MFGE8 (Milk fat globule EGF and factor V/VIII domain containing) in Equus caballus

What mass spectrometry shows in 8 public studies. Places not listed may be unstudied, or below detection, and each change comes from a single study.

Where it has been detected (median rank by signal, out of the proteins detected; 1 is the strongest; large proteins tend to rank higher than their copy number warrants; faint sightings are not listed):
- articular cartilage — #14 of 3000 (1 study)
- deep digital flexor tendon — #27 of 3900 (1 study)
- superficial digital flexor tendon — #34 of 4600 (1 study)
- common digital extensor tendon — #82 of 3800 (1 study)
- myofibroblasts — #350 of 3200 (1 study)
- synovial fluid — #310 of 670 (1 study)
- right ventricle — #950 of 4600 (1 study)
- right atrium — #1100 of 3900 (2 studies, 1000 to 1100)
- left atrium — #1300 of 3100 (3 studies, 1100 to 1400)
- left ventricle — #1500 of 3600 (2 studies)

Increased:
- 1-2 years vs 3-6 months — laser-captured tendon fascicles from the superficial digital flexor tendon of horses — quantified only in 1-2 years (n=4)

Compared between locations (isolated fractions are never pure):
- deep digital flexor tendon vs common digital extensor tendon — Equus caballus — 3.1x higher (n=19)
- superficial digital flexor tendon vs common digital extensor tendon — Equus caballus — 3.2x higher (n=19)